## FEN1A, Flap endonuclease 1-A, Oryza sativa

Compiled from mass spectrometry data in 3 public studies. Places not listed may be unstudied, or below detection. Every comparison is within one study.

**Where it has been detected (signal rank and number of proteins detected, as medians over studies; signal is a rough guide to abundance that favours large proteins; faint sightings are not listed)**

- shoot | #1900 of 4300 (1 study)
- shoot (Oryza sativa with Rhizoctonia solani) | #1900 of 4300 (1 study)
- leaf | #4100 of 6800 (2 studies, 3900 to 4400)